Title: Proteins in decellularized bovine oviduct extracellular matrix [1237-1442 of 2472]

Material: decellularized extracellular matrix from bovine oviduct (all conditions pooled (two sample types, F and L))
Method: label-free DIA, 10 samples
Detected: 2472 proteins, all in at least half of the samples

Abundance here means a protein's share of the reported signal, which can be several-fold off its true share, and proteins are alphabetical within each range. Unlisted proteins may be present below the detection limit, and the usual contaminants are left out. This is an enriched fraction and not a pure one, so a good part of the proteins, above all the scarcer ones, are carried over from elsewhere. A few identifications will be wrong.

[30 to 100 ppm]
Symbol	Protein name
A6QM09	Ig-like domain-containing protein
AARS1	Alanine--tRNA ligase
ABHD11	sn-1-specific diacylglycerol lipase ABHD11
ADAMTSL4	ADAMTS like 4
AK1	Adenylate kinase isoenzyme 1
AKAP12	A-kinase anchoring protein 12
ANGPT4	Angiopoietin-4
ARL2	ADP-ribosylation factor-like protein 2
ATP6V1B2	V-type proton ATPase subunit B, brain isoform
BLOC1S2	Biosis of lysosomal organelles complex 1 subunit 2
BOLA2B	Uncharacterized protein
CBX5	Chromobox 5
CCS	Superoxide dismutase copper chaperone
CD2AP	CD2 associated protein
CDC37	Hsp90 co-chaperone Cdc37
CEP135	Centrosomal protein 135
CGN	Cingulin
CHCHD3	MICOS complex subunit MIC19
CHRD	Chordin
CISD1	CDGSH iron-sulfur domain-containing protein 1
COMT	Catechol O-methyltransferase
CSPG4	Chondroitin sulfate proteoglycan 4
CYB5A	Cytochrome b5
DHFR	Dihydrofolate reductase
DUSP28	Dual specificity phosphatase 28
DYNLRB2	Dynein light chain roadblock-type 2
ECM2	Extracellular matrix protein 2
EHD4	EH domain containing 4
EIF2A	Eukaryotic translation initiation factor 2A
EML1	EMAP like 1
EPM2AIP1	EPM2A interacting protein 1
EPPK1	Epiplakin 1
EPRS1	Glutamyl-prolyl-tRNA synthetase 1
ETF1	Eukaryotic peptide chain release factor subunit 1
FAM98B	Family with sequence similarity 98 member B
FASN	Fatty acid synthase
G3N0N8	Uncharacterized protein
GDI2	Rab GDP dissociation inhibitor beta
GIT1	GIT ArfGAP 1
GOLGA2	Golgin A2
GPSM1	G protein signaling modulator 1
GYS1	Glycogen [starch] synthase, muscle
IL17D	Interleukin 17D
ILKAP	Integrin-linked kinase-associated serine/threonine phosphatase 2C
IRAG1	Inositol 1,4,5-triphosphate receptor associated 1
ITIH5	Inter-alpha-trypsin inhibitor heavy chain H5
LAMC2	Laminin subunit gamma 2
MAP1A	Microtubule associated protein 1A
MAP1S	Microtubule-associated protein 1S
MED22	Mediator of RNA polymerase II transcription subunit 22
MOCOS	Molybdenum cofactor sulfurase
MSRB3	Peptide-methionine (R)-S-oxide reductase
MTAP	S-methyl-5'-thioadenosine phosphorylase
MYOC	Myocilin
NAB2	NGFI-A binding protein 2
NDRG1	Protein NDRG1
NDUFV2	NADH dehydrogenase [ubiquinone] flavoprotein 2, mitochondrial
NEXN	Nexilin F-actin binding protein
NRP2	Neuropilin
NUP37	Nucleoporin 37
NUP98	Nuclear pore complex protein Nup98-Nup96
NUTF2	Nuclear transport factor 2
ODF2	Outer dense fiber protein 2
OPA1	Dynamin-like 120 kDa protein, mitochondrial
OSTF1	Osteoclast-stimulating factor 1
PCBD2	4a-hydroxytetrahydrobiopterin dehydratase
PDE5A	cGMP-specific 3',5'-cyclic phosphodiesterase
PEX5	Peroxisomal targeting signal 1 receptor
PFKL	ATP-dependent 6-phosphofructokinase, liver type
POC5	Centrosomal protein POC5
PRPF40A	Pre-mRNA processing factor 40 homolog A
PSMB10	Proteasome subunit beta type-10
PSMD4	26S proteasome non-ATPase regulatory subunit 4
PSPC1	Paraspeckle component 1
QKI	KH domain-containing RNA-binding protein QKI
RAB18	Ras-related protein Rab-18
RAB21	Ras-related protein Rab-21
RANBP1	Ran-specific GTPase-activating protein
RBBP4	Histone-binding protein RBBP4
RBCK1	RanBP-type and C3HC4-type zinc finger-containing protein 1
RBMS1	RNA-binding motif, single-stranded-interacting protein 1
RPS18	Small ribosomal subunit protein uS13
RPS23	Small ribosomal subunit protein uS12
RSPH9	Radial spoke head protein 9 homolog
S100A14	Protein S100-A14
SCCPDH	Saccharopine dehydrogenase-like oxidoreductase
SCIN	Scinderin
SF3B2	SF3B2 protein
SMC1A	Structural maintenance of chromosomes protein 1A
SNX1	Sorting nexin-1
SREK1	Splicing regulatory glutamic acid and lysine rich protein 1
SRP72	Signal recognition particle subunit SRP72
STAT1	Signal transducer and activator of transcription
TCEB2	Elongin B
TIAL1	TIA1 cytotoxic granule associated RNA binding protein like 1
TRA2B	Transformer-2 protein homolog beta
YES1	Tyrosine-protein kinase
ZRANB2	Zinc finger Ran-binding domain-containing protein 2

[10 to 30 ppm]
Gene	Name
A0A6B9SEF7	Ig lamda chain variable region
ABCF1	ATP binding cassette subfamily F member 1
ABI2	Abl interactor 2
ADAMTS5	A disintegrin and metalloproteinase with thrombospondin motifs 5
ADGRE5	Adhesion G protein-coupled receptor E5
AIMP2	Aminoacyl tRNA synthase complex-interacting multifunctional protein 2
AK2	Adenylate kinase 2, mitochondrial
AK4	Adenylate kinase 4, mitochondrial
ALDH9A1	4-trimethylaminobutyraldehyde dehydrogenase
AP3B1	AP-3 complex subunit beta-1
AP3M1	AP-3 complex subunit mu-1
ARF1/ARF3	ADP-ribosylation factor 1
ARL8B	ADP-ribosylation factor-like protein 8B
BRCC3	Lys-63-specific deubiquitinase BRCC36
BTF3	Transcription factor BTF3
CD2BP2	CD2 cytoplasmic tail binding protein 2
CELF1	CUGBP Elav-like family member 1
CLTB	Clathrin light chain B
CNDP2	Cytosolic non-specific dipeptidase
CTRC	Chymotrypsin-C
DDX6	RNA helicase
DNAAF10	Dynein axonemal assembly factor 10
DNAAF6	Chromosome X open reading frame 41 ortholog
DSC2	Desmocollin-2
DYNLRB1	Dynein light chain roadblock-type 1
DYNLT1	Dynein light chain Tctex-type 1
EFCAB2	EF-hand calcium binding domain 2
EFHC1	EF-hand domain-containing protein 1
ENAH	ENAH actin regulator
EPS15L1	Epidermal growth factor receptor pathway substrate 15 like 1
EXOSC4	Exosome complex component RRP41
GAS7	Growth arrest specific 7
GBA1	Lysosomal acid glucosylceramidase
GMDS	GDP-D-mannose dehydratase
GNA14	Guanine nucleotide-binding protein subunit alpha-14
GNPDA1	Glucosamine-6-phosphate deaminase 1
GOPC	Golgi associated PDZ and coiled-coil motif containing
GPD2	Glycerol-3-phosphate dehydrogenase, mitochondrial
GSPT1	GSPT1 protein
GTPBP1	GTP-binding protein 1
HDGFL3	LOC784070 protein
HIBADH	3-hydroxyisobutyrate dehydrogenase, mitochondrial
IAH1	Isoamyl acetate-hydrolyzing esterase 1 homolog
IDH3A	Isocitrate dehydrogenase [NAD] subunit alpha, mitochondrial
IFT140	Intraflagellar transport 140
ILF3	Interleukin enhancer binding factor 3
KTN1	Kinectin 1
LAMA2	Laminin subunit alpha 2
LOC100336868	Sushi domain-containing protein
LOC504565	RING-type E3 ubiquitin transferase
LOC786948	Peptidase S1 domain-containing protein
LRPAP1	LDL receptor related protein associated protein 1
LRRC23	Leucine-rich repeat-containing protein 23
M-RIP	Myosin phosphatase Rho interacting protein
MACROD1	ADP-ribose glycohydrolase MACROD1
MCCC1	Methylcrotonoyl-CoA carboxylase 1
MEIS1	Meis homeobox 1
MTA2	Metastasis associated 1 family member 2
MYCBP	c-Myc-binding protein
NCOA5	Nuclear receptor coactivator 5
NFYC	Nuclear transcription factor Y subunit gamma
NIBAN2	Niban apoptosis regulator 2
NQO1	NAD(P)H quinone dehydrogenase 1
PCYT1A	Choline-phosphate cytidylyltransferase
PFAS	Formylglycinamide ribonucleotide amidotransferase
PGD	6-phosphogluconate dehydrogenase, decarboxylating
PGR	Progesterone receptor
PGRMC2	PGRMC2 protein
PLIN4	Perilipin 4
PSMB5	Proteasome subunit beta type-5
Q2KIT0	Protein HP-20 homolog
QDPR	Dihydropteridine reductase
RALB	Small monomeric GTPase
RALY	RALY protein
RBM4B	RNA binding motif protein 4B
RPL21	60S ribosomal protein L21
RPRD1B	Regulation of nuclear pre-mRNA domain containing 1B
RPS20	Small ribosomal subunit protein uS10
RPS26	Small ribosomal subunit protein eS26
RSPH3	Radial spoke head protein 3 homolog
S100A10	Protein S100-A10
SAXO4	Stabilizer of axonemal microtubules 4
SCRIB	Scribble planar cell polarity protein
SDF2L1	Stromal cell-derived factor 2-like protein 1
SEC61B	Protein transport protein Sec61 subunit beta
SELENOF	Selenoprotein F
SERPINA1	Alpha-1-antiproteinase
SERPING1	Serpin family G member 1
SF3A2	Splicing factor 3A subunit 2
SF3A3	Splicing factor 3a subunit 3
SMARCE1	SMARCE1 protein
SPAG9	Sperm associated antigen 9
STAT5A	Signal transducer and activator of transcription 5A
STXBP4	Syntaxin binding protein 4
SUDS3	Sin3 histone deacetylase corepressor complex component SDS3
TACC1	Transforming acidic coiled-coil containing protein 1
THYN1	Thymocyte nuclear protein 1
TMEM43	Transmembrane protein 43
TNS3	Tensin 3
TOM1L1	Target of myb1 like 1 membrane trafficking protein
TRMT61A	tRNA (adenine(58)-N(1))-methyltransferase catalytic subunit TRMT61A
UBE2V1	Ubiquitin-conjugating enzyme E2 variant 1
USP5	Ubiquitin carboxyl-terminal hydrolase
USP7	Ubiquitin carboxyl-terminal hydrolase 7
VWF	von Willebrand factor
WDR12	Ribosome biogenesis protein WDR12
WDR37	WD repeat domain 37
ZC3HAV1L	Zinc finger CCCH-type containing, antiviral 1 like